# MGAL_10B019629 (Aminopeptidase) in Mytilus galloprovincialis

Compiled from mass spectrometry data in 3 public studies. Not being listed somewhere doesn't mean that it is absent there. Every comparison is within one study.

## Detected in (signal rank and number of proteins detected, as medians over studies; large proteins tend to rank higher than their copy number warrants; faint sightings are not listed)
* gill: no. 51 of 3600 (1 study)
* hemocytes: no. 120 of 1100 (1 study)
* oocytes: no. 190 of 2700 (1 study)